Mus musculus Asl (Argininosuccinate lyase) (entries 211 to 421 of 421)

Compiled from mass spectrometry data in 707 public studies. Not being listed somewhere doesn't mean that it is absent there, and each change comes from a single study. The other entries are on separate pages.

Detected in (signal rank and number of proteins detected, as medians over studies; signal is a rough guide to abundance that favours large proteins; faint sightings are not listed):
• bone marrow monocytes [no. 1800 of 4100 (1 study)]
• hematopoietic progenitor cells [no. 2300 of 6600 (1 study)]
• skeletal muscle [no. 1600 of 3300 (11 studies, middle half 1600 to 2000)]
• monocytic MDSCs [no. 1200 of 1900 (1 study)]
• heart left ventricle [no. 2100 of 5100 (2 studies, 2000 to 2200)]
• circle of Willis [no. 1800 of 4000 (1 study)]
• frontal cortex [no. 2100 of 5400 (2 studies, 2000 to 2200)]
• Pfa1 cells [no. 1900 of 4100 (1 study)]
• striatum [no. 2200 of 5700 (7 studies, 820 to 2700)]
• MEF cells [no. 2100 of 5100 (1 study)]
• rectus femoris muscle [no. 1500 of 2700 (1 study)]
• pericytes [no. 2100 of 5000 (1 study)]
• embryo head [no. 2500 of 7400 (1 study)]
• cardiac endothelial cells [no. 1400 of 2100 (1 study)]
• liver endothelial cells [no. 1900 of 4100 (1 study)]
• intestinal epithelial cells [no. 2500 of 7300 (1 study)]
• calvaria [no. 2000 of 4600 (1 study)]
• glomerular endothelial cells [no. 1900 of 4000 (1 study)]
• reticulocytes [no. 1300 of 2000 (1 study)]
• activated splenocytes [no. 2100 of 5000 (1 study)]
• Hoxb8-derived neutrophils [no. 1900 of 3900 (1 study)]
• small intestine epithelium [no. 2000 of 4200 (2 studies, 1500 to 2500)]
• prefrontal cortex [no. 2300 of 5600 (4 studies, 1600 to 2900)]
• E0771 cells [no. 2400 of 6000 (1 study)]
• RAW264.7 cells (Mus musculus with Streptococcus suis) [no. 1600 of 2800 (1 study)]
• muscle [no. 1800 of 3500 (1 study)]
• nucleus accumbens [no. 2300 of 5400 (1 study)]
• corpus callosum [no. 2200 of 5100 (2 studies, 2000 to 2500)]
• tibialis anterior muscle [no. 1700 of 2800 (1 study)]
• right atrium [no. 2400 of 5500 (2 studies, 1700 to 3000)]
• forearm bone [no. 2600 of 6400 (1 study)]
• lineage-negative bone marrow cells [no. 2000 of 4000 (1 study)]
• hepatoma cells [no. 3000 of 8600 (1 study)]
• muscle stem cells [no. 2500 of 5900 (2 studies, 2000 to 3000)]
• round spermatids [no. 2600 of 6100 (2 studies, 2100 to 3100)]
• embryonic stem cells [no. 2400 of 5200 (21 studies, middle half 1800 to 2600)]
• pelvis [no. 2600 of 6100 (1 study)]
• neural stem cells [no. 2600 of 6000 (2 studies, 2000 to 3200)]
• induced regulatory T cells [no. 2000 of 3800 (1 study)]
• fibroblasts [no. 2700 of 6400 (2 studies, 2100 to 3200)]
• C2C12 myotubes [no. 2000 of 3700 (4 studies, 920 to 2900)]
• left atrium [no. 2400 of 5300 (2 studies, 1900 to 3000)]
• forepaw [no. 2000 of 3500 (1 study)]
• mesangial cells [no. 2000 of 3500 (1 study)]
• pluripotent stem cells [no. 2900 of 7000 (1 study)]
• brain endothelial cells [no. 2400 of 4900 (4 studies, 2100 to 3000)]
• marginal zone B cells [no. 2400 of 4900 (1 study)]
• splenic marginal zone B cells [no. 2400 of 4900 (1 study)]
• soleus muscle [no. 2400 of 4800 (5 studies, 1500 to 3000)]
• heart [no. 2400 of 4800 (9 studies, middle half 2100 to 3000)]
• pre-B cells [no. 2000 of 3000 (2 studies, 1900 to 2000)]
• femur [no. 2800 of 6200 (1 study)]
• full-grown oocytes [no. 2300 of 4200 (1 study)]
• Hoxb8 progenitor cells [no. 2500 of 4800 (1 study)]
• cortical GFP-negative cells [no. 2300 of 3900 (2 studies, 1800 to 2800)]
• cortical neurons [no. 2800 of 5500 (6 studies, 1800 to 3600)]
• cortico-hippocampal neurons [no. 2300 of 3800 (1 study)]
• hippocampal neurons [no. 3200 of 7300 (2 studies, 1500 to 5000)]
• right ventricle [no. 2700 of 4900 (3 studies, 2400 to 3200)]
• back skin [no. 2300 of 3600 (1 study)]
• spinal cord stem cell cultures [no. 2700 of 4900 (1 study)]
• mammary xenograft tumor (Homo sapiens with Mus musculus) [no. 3500 of 8100 (1 study)]
• cardiac outflow tract [no. 3100 of 6200 (1 study)]
• left ventricle [no. 2700 of 4900 (4 studies, 2400 to 3100)]
• colon epithelium (Mus musculus with Citrobacter rodentium) [no. 3100 of 6300 (1 study)]
• CGR8 cells [no. 3200 of 6000 (1 study)]
• bone marrow pro/pre-B cells [no. 2600 of 4200 (1 study)]
• hippocampal CA pyramidal cell layer [no. 2500 of 3800 (1 study)]
• kidney medullary cells [no. 2700 of 4200 (1 study)]
• cortical neurons (Mus musculus with West Nile virus) [no. 3000 of 4800 (1 study)]
• dentate gyrus [no. 3200 of 4700 (1 study)]
• cardiomyocytes [no. 3600 of 5800 (2 studies, 3100 to 4100)]
• primary myoblasts [no. 4000 of 6000 (1 study)]
• hippocampal graft (Homo sapiens with Mus musculus) [no. 4800 of 7600 (1 study)]

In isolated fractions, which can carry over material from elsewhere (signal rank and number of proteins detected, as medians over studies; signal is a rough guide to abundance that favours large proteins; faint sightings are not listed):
• liver, cytoplasm [no. 43 of 6600 (1 study)]
• liver, post-nuclear supernatant [no. 39 of 3800 (1 study)]
• primary hepatocytes, culture medium [no. 57 of 2900 (1 study)]
• liver, membranes [no. 100 of 3500 (1 study)]
• hepatocytes, culture medium [no. 72 of 1400 (1 study)]
• liver, extracellular matrix [no. 140 of 2800 (1 study)]
• blood serum, depleted of abundant proteins [no. 130 of 1700 (2 studies, 100 to 160)]
• primary hepatocytes, insoluble fraction [no. 180 of 2200 (1 study)]
• small intestine, extracellular vesicles [no. 140 of 900 (1 study)]
• liver, mitochondria [no. 300 of 1900 (2 studies, 250 to 350)]
• liver, nuclear extract [no. 600 of 6500 (1 study)]
• kidney, extracted fraction [no. 370 of 2300 (1 study)]
• Tm1 cells, culture medium [no. 240 of 940 (1 study)]
• Melan-a cells, culture medium [no. 240 of 850 (1 study)]
• liver, extracellular vesicles [no. 350 of 1400 (1 study)]
• hippocampus, cytosol [no. 850 of 7800 (1 study)]
• liver, nucleus [no. 540 of 2800 (1 study)]
• pancreatic cancer cells, culture medium [no. 560 of 2800 (1 study)]
• reprogrammed hepatocytes, culture medium [no. 450 of 1700 (1 study)]
• bone marrow, cytoplasm [no. 960 of 7300 (1 study)]
• striatum synaptosomes, synaptosomes [no. 570 of 2500 (1 study)]
• retina photoreceptor segments, photoreceptor segments [no. 670 of 3000 (1 study)]
• retina outer nuclear layer, outer nuclear layer [no. 710 of 3200 (1 study)]
• cancer-associated fibroblasts, culture medium [no. 740 of 3400 (1 study)]
• T-cell blasts, exosomes [no. 750 of 3500 (1 study)]
• cerebral cortex, cytosol [no. 1200 of 8200 (1 study)]
• embryonic fibroblasts, cytoplasm [no. 590 of 2000 (1 study)]
• gastrocnemius muscle, soluble fraction [no. 920 of 4300 (1 study)]
• kidney, nuclear extract [no. 1200 of 7200 (1 study)]
• brain microvessels, microvascular fragments [no. 1400 of 9100 (1 study)]
• cerebral cortex, synaptoneurosomes [no. 1400 of 8600 (1 study)]
• gonadal white adipocytes, culture medium [no. 1300 of 6900 (1 study)]
• T-cell blasts, T-cell immunological synaptosomes [no. 920 of 3300 (1 study)]
• primary myoblasts, cytoplasm [no. 1000 of 3800 (1 study)]
• pancreas, soluble fraction [no. 1100 of 4000 (1 study)]
• bone marrow neutrophils, neutrophil extracellular traps [no. 1200 of 4600 (1 study)]
• bone marrow neutrophils, neutrophil extracellular traps (Mus musculus with SFTS virus) [no. 1100 of 4200 (1 study)]
• hippocampus, synaptosomes [no. 1600 of 8100 (1 study)]
• cerebral cortex, synaptosomes [no. 1600 of 8100 (1 study)]
• small intestinal epithelial cells, cytosol [no. 1400 of 4900 (1 study)]
• embryonic stem cells, chromatin [no. 2000 of 7900 (1 study)]
• bone marrow, membranes [no. 2300 of 8900 (1 study)]

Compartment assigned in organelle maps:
• cytosol [E14TG2a cells]
• cytoplasm [liver]

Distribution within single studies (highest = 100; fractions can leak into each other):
• podocytes 100, glomerular endothelial cells 42, mesangial cells 39
• liver 100, kidney 34, skeletal muscle 33, heart 33, down to cerebellum 24
• liver 100, kidney 24, brain 9
• kidney 100, spleen 11, thymus 9, lung 7
• cultured microglia 100, microglia 50, BV-2 cells 36
• liver 100, kidney 22, brain 9
• liver 100, kidney 74, large intestine 16, gonadal adipose tissue 15, down to heart 6
• sciatic nerve 100, dorsal spinal cord 57, paw skin 55, dorsal root ganglion 39
• fractions of neural stem cells: cytosol 100, whole 55, nucleus 20
• fractions of 4T1 cells: large extracellular vesicles 100, 2800 g pellet 91, small extracellular vesicles 33, blebbisomes 32, down to motile vesicles 18

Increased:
• 3T3-L1 adipocytes differentiated in culture; Lactobacillus reuteri lysate vs untreated, day 8 of differentiation: 1.7-fold (n=4)
• secreted proteins in concentrated culture supernatant of mouse 9091 pancreatic cancer cells; trametinib plus nintedanib (3 days) vs untreated: 2.1-fold (n=3)
• secreted proteins in concentrated culture supernatant of mouse 9091 pancreatic cancer cells; trametinib plus nintedanib (7 days) vs untreated: 1.9-fold (n=3)
• single pre-implantation mouse embryos; mTOR inhibitor (5 days) vs normal E4.5: 2.3-fold (n=4)
• blood plasma of haptoglobin-knockout mice; 5 days after Trypanosoma brucei brucei infection vs before infection, in haptoglobin-knockout mice: 39-fold (n=4)
• blood plasma of haptoglobin-knockout mice; 12 days after Trypanosoma brucei brucei infection vs before infection, in haptoglobin-knockout mice: 4.5-fold (n=3)
• mouse embryonic fibroblasts and early iPSC colonies during reprogramming with Yamanaka factors; day 3 vs day 0 of reprogramming, wild-type: 1.6-fold (n=3)
• epiblast-like cells differentiated for 48 h from mouse J1 embryonic stem cells vs naive mouse J1 embryonic stem cells cultured in 2i/LIF; epiblast-like cells (48 h differentiation) vs naive embryonic stem cells, both wild type: 1.6-fold (n=3)
• medium conditioned for 24 h by gonadal white adipose tissue adipocytes from high-fat-diet-fed mice; medium from Atg7 knockout adipocytes vs medium from wild type adipocytes, both on high-fat diet: 1.6-fold (n=4)
• NP-40 soluble fraction of left ventricles of 14-17 week old mice; Rbm20 P635L knock-in vs wild type: 1.3-fold (n=6)
• neutrophils differentiated from mouse Hoxb8 cells for 4 days vs mouse Hoxb8 cell-derived progenitors, before differentiation; day 4 neutrophils vs day 0 progenitors, control cells: 1.7-fold (n=3)
• kidney of C57BL/6J mice; 4 weeks vs 1 week of age: 2.1-fold (n=10)
• liver of C57BL/6J mice; 4 weeks vs 1 week of age: 3.1-fold (n=10)
• cytoplasmic fraction of livers from 3-month-old C57BL/6 mice; p62 T352A knock-in vs p62 wild type, both with hepatocyte Atg7 knockout: 1.7-fold
• liver of mice; long-acting glucagon analogue vs vehicle, chow diet: 2.4-fold (n=4)
• quiescent primary lung fibroblasts from mice, grown to confluence in culture; 450 mOsm/l medium vs 350 mOsm/l control, both at 37 °C: 1.3-fold (n=2)
• SILAC heavy-labelled mouse MIN6 insulinoma cells; obese-mouse adipocyte EVs (ultracentrifugation) vs vehicle: 1.6-fold (n=4)
• oocyte-like cells (mini-oocytes) induced in culture from mouse embryonic stem cells vs fully grown oocytes collected from ovaries of mice; 4F mini-oocytes (day 21) vs in vivo fully grown oocytes: 4.4-fold (n=3)
• oocyte-like cells (mini-oocytes) induced in culture from mouse embryonic stem cells vs fully grown oocytes collected from ovaries of mice; 8F mini-oocytes (day 21) vs in vivo fully grown oocytes: 7-fold (n=3)
• right ventricle of mice; Pkp2 conditional knockout vs control: 1.4-fold (n=5)
• tibialis anterior skeletal muscle of adult mice; p300/CBP double knockout (day 5) vs wild type: 1.5-fold (n=3)
• back skin of mice; old vs young: 1.4-fold (n=4)
• spleen of C57BL/6J mice; 4 weeks vs 1 week of age: 1.8-fold (n=10)
• testes of adult mice; Mov10l1 conditional knockout vs littermate control: 1.7-fold (n=5)

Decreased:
• adipocyte-derived extracellular vesicles from epididymal white adipose tissue of male C57BL/6J mice, isolated by size-exclusion chromatography; obese vs lean mice, SEC-isolated AdEVs: 2.2-fold (n=4)
• mouse C3H10T1/2 cells; Acly shRNA knockdown vs control: 1.7-fold (n=3)
• primary CD4+ T cells from mice transduced with an empty vector; CD3/CD28 activation for 24 h vs non-stimulated, empty vector: 1.6-fold (n=4)
• primary CD4+ T cells from mice transduced with an empty vector; CD3/CD28 activation for 48 h vs non-stimulated, empty vector: 1.8-fold (n=4)
• CD8+ T cells from wild-type mice; CD3/CD28 stimulation for 48 h vs not stimulated, Foxk1 knockout: 2.2-fold (n=4)
• EpCAM+ colonic epithelial cells sorted from distal colon of C57BL/6 mice; wild-type C. rodentium-attached cells (6 dpi) vs uninfected: 2.8-fold (n=3)
• EpCAM+ colonic epithelial cells sorted from distal colon of C57BL/6 mice; CRM12 C. rodentium-attached cells (6 dpi) vs uninfected: 2.5-fold (n=3)
• EpCAM+ colonic epithelial cells sorted from distal colon of C57BL/6 mice; C. rodentium-attached vs non-attached cells, CRM12 infection at 6 dpi: 1.4-fold (n=3)
• mouse embryonic fibroblasts and early iPSC colonies during reprogramming with Yamanaka factors; CYLD-deficient vs wild-type, day 3 of reprogramming: 2.1-fold (n=3)
• mouse embryonic fibroblasts and early iPSC colonies during reprogramming with Yamanaka factors; CYLD-deficient vs wild-type, day 4 of reprogramming: 2.7-fold (n=3)
• mouse E14Tg2a embryonic stem cells; 2iL to serum/LIF for 1 day vs 2iL: 1.8-fold (n=3)
• mouse E14Tg2a embryonic stem cells; 2iL to serum/LIF for 3 days vs 2iL: 1.5-fold (n=3)
• mouse E14Tg2a embryonic stem cells; CHIR99021 only (PD0325901 withdrawn) for 1 day vs 2iL: 1.9-fold (n=3)
• intestinal epithelial cells isolated from the colon of mice; wild-type Citrobacter rodentium infection vs uninfected: 2-fold (n=2)
• kidney of adult mice; unilateral ureteral obstruction vs sham operation: 6.3-fold (n=5)
• mitochondria isolated from liver of adult C3H/HeJ mice; DEN-induced tumor vs saline-treated liver: 4.5-fold (n=8)
• mitochondria isolated from liver of adult C3H/HeJ mice; DEN-induced tumor vs nontumor tissue of DEN-treated mice: 3.7-fold (n=9)
• livers of 5-week-old HyD-LIR flox/flox mice; hepatocyte-specific HyD-LIR-Venus expression (Alb-Cre) vs HyD-LIR flox/flox control without Cre: 3.2-fold
• liver of male C57BL/6 mice; CCl4 vs olive oil control: 1.4-fold (n=3)
• liver of LAP-tTA/tetO-MYC mice; MYC-driven hepatocellular carcinoma (MYC on) vs normal liver (MYC off): 6.3-fold (n=9)
• liver of adult Nr3c1 fl/fl mice; hepatocyte GR knockout vs GFP control, fed at zeitgeber time 18: 1.5-fold (n=6)
• liver of mice; advanced NASH (fibrotic) vs normal: 2.1-fold (n=8)
• liver of aged male C57BL/6J mice; polypharmacy vs untreated control: 1.5-fold (n=8)
• peptidisc membrane protein library from liver of mice; high-fat diet with ethanol in drinking water vs untreated: 3.2-fold (n=3)
• liver of mice; liver-specific Lonp1 knockout vs wild type: 2.3-fold (n=3)
• cytoplasmic fraction of livers from 3-month-old C57BL/6 mice; hepatocyte-specific Atg7 knockout vs control: 1.9-fold
• cytoplasmic fraction of livers from 3-month-old C57BL/6 mice; hepatocyte Atg7 knockout with p62 S351A vs control: 1.7-fold
• liver of adult male mice; fast food-mimicking diet vs low-fat diet, both at 22 °C for 24 weeks: 1.6-fold (n=6)
• mouse embryonic fibroblast (MEF) cells; osmotic stress (sucrose 450 mosm/L, 24 h) vs control medium, both mock transfected: 1.5-fold (n=5)
• naive CD4+ T cells purified from spleens of mice; 24 h activation with anti-CD3/CD28 vs resting, young mice: 2-fold (n=3)
• conditioned medium from ex vivo cultured perigonadal adipose tissue of adult male C57BL/6J mice; overfeeding-induced obesity vs ad libitum obesity: 1.5-fold (n=5)
• subcutaneous white adipose tissue of adult male C57BL/6 mice; high-fat diet vs control diet: 1.5-fold (n=6)
• visceral white adipose tissue of adult male C57BL/6 mice; high-fat diet vs control diet: 1.7-fold (n=6)

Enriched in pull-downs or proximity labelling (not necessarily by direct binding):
• beta-TC3 mouse pancreatic beta cells; SMNDC1 pull-down vs control pull-down: quantified only in SMNDC1 IP (n=2)
• pull-downs from nucleoplasmic fractions of livers of wild-type mice vs pull-downs from pooled nucleoplasmic and nucleolar fractions of livers of wild-type mice; BMAL1 pull-down vs IgG, nucleoplasmic fraction at ZT8: 2.3-fold (n=4)
• pull-downs from nucleoplasmic fractions of livers of wild-type mice vs pull-downs from pooled nucleoplasmic and nucleolar fractions of livers of wild-type mice; BMAL1 pull-down vs IgG, nucleoplasmic fraction at ZT20: 2.2-fold (n=4)

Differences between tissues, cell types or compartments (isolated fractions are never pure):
• extracellular vesicles from mouse 4T1 breast cancer cells; MoVes vs small EVs: 1.6-fold lower (n=3)
• extracellular vesicles from mouse 4T1 breast cancer cells; MoVes vs large EVs: 6.4-fold lower (n=3)
• Mus musculus; cTECs vs mTECs: 1.3-fold lower (n=3)
• FACS-sorted cells from mouse embryonic stem cell-derived gastruloids; RFP-positive vs reporter-negative cells: 1.5-fold higher (n=3)
• Mus musculus ribosomes; kidney vs liver: 2.6-fold lower (n=4)
• Mus musculus; kidney vs brain: 2.5-fold higher (n=2)
• Mus musculus; kidney vs brain: 2.3-fold higher (n=2)
• Mus musculus nuclear extract; kidney vs liver, ZT4: 2.5-fold lower (n=3)
• Mus musculus nuclear extract; kidney vs liver, ZT7: 2.6-fold lower (n=3)
• Mus musculus; abscess vs cortex, 4 days post infection: 12-fold lower (n=3)
• hepatocytes sorted by CD73 and E-cadherin from mouse liver; lobule layer 8 vs lobule layer 1: 6.8-fold higher (n=5)
• Mus musculus; liver vs kidney: 2.5-fold higher (n=4)
• Mus musculus; liver vs brain: 11-fold higher (n=2)
• Mus musculus; lung vs kidney: 17-fold lower (n=3)
• Mus musculus membranes; lung vs liver: 100-fold lower (n=3)
• Mus musculus nuclear extract; lung vs liver, ZT7: 12-fold lower (n=3)
• Mus musculus nuclear extract; lung vs liver, ZT10: 36-fold lower (n=3)
• mouse neural stem cells; nucleus vs whole cell input: 2.7-fold lower (n=4)
• mouse neural stem cells; nucleus vs cytosol: 4.9-fold lower (n=4)
• Mus musculus; sorted mast cells vs total peritoneal exudate cells: 2.3-fold higher (n=6)
• Mus musculus; podocytes vs endothelial cells: 1.8-fold higher (n=5)
• Mus musculus T-cell blasts; exosomes vs parental cell lysate: 2-fold higher (n=3)